# ribE (Riboflavin synthase) in Pseudomonas putida

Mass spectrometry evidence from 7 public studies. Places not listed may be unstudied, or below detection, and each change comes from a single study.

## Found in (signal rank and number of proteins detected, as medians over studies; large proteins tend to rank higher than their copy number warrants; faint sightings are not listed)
  cultured cells — #970 of 2100 (7 studies, 750 to 1300)

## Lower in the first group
  Pseudomonas putida KT2440 CRISPRi strains engineered for isoprenol production; CRISPRi PP_0368+PP_0528+PP_0812 vs control strain: 1.9-fold (n=3)
  Pseudomonas putida KT2440 CRISPRi strains engineered for isoprenol production; CRISPRi PP_0751+PP_4191 vs control strain: 2.1-fold (n=3)
  Pseudomonas putida KT2440 CRISPRi strains engineered for isoprenol production; CRISPRi PP_0812+PP_0813 vs control strain: 3.4-fold (n=3)